## Saccharomyces cerevisiae YDL183C, Uncharacterized protein YDL183C

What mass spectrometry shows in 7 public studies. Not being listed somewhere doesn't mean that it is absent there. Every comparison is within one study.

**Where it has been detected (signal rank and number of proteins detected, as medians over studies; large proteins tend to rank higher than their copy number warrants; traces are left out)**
  cultured cells  #2100 of 4300 (3 studies, 720 to 2600)

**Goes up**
  Saccharomyces cerevisiae BY4741 cells | 2 h glycerol at 37°C vs glucose, wild type | 2.2× (n=4)
  whole-cell lysates of W303 yeast expressing V5-Pdr3 | PSD1 overexpression import stress vs no stress | 1.7× (n=3)

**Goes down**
  Saccharomyces cerevisiae chemostat cultures at dilution rate 0.2 per hour | nitrogen limitation (C/N 30) vs carbon limitation | 1.4× (n=2)
  Saccharomyces cerevisiae chemostat cultures at dilution rate 0.2 per hour | nitrogen limitation (C/N 50) vs carbon limitation | 1.7× (n=2)

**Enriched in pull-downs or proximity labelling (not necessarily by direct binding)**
  streptavidin pull-downs of desthiobiotin-labeled proteins from Saccharomyces cerevisiae cells | DestniID-Odc1 proximity labeling vs empty-vector control | quantified only in DestniID-Odc1 (n=3)